**PP_1749, GNAT family acetyltransferase, Pseudomonas putida [Q88M26]**

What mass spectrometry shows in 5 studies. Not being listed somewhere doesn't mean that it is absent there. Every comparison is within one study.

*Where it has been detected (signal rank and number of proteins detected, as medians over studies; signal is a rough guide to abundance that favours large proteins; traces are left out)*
cultured cells — no. 1100 of 2100 (2 studies, 480 to 1800)

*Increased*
engineered Pseudomonas putida KT2440 strain grown in M9 minimal medium; L-malate added to D-alanine vs D-alanine alone: quantified only in alanine + malate (n=3)
Pseudomonas putida KT2440 strain HGL0640 cultured in M9 glucose medium; isoprenol vs no isoprenol: 3.8-fold (n=3)
Pseudomonas putida KT2440 cells in early exponential growth; 0.2 mM NaF vs no NaF in crcB deletion: quantified only in ΔcrcB + NaF (n=3)
Pseudomonas putida KT2440 cells; 0.5 uM PQQ vs DMSO, start-phase culture: 2.2-fold (n=4)
Pseudomonas putida KT2440 cells; 50 uM PQQ vs DMSO, start-phase culture: 2.5-fold (n=4)